**4-Methyleneglutamic acid**

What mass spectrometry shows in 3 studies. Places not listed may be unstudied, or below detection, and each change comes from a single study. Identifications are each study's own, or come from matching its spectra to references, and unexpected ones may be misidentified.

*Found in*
  HT-1080 cells (Homo sapiens): 1 study
  feces (Mus musculus): 1 study
  CD8+ T cells (Mus musculus): 1 study

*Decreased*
  activated splenic naive CD8+ T cells from male C57BL/6J mice, cultured with anti-CD3, anti-CD28 and IL-2 for 24 h; G6pd knockout vs G6pd control: 1.9x (n=3)
  feces of female C57BL/6J mice bearing subcutaneous tumors; high-cellulose purified diet with 1.9% inulin vs low-fiber purified diet, both with anti-PD-1: 1.6x (n=6)